Title: Glycine max LOC100800844 Malic enzyme

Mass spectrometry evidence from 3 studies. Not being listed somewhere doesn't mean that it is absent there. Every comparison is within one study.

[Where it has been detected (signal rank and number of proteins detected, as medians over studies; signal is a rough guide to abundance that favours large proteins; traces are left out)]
  leaf (Glycine max with Tetranychus urticae): #450 of 840 (1 study)
  leaf: #1000 of 4000 (2 studies, 250 to 1800)
  root: #2400 of 5500 (1 study)

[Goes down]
  flooding (2 days) vs non-flooded, in mutant line [roots including hypocotyl of 4-day-old soybean seedlings, flooding-tolerant mutant line]: 6.3x (n=3)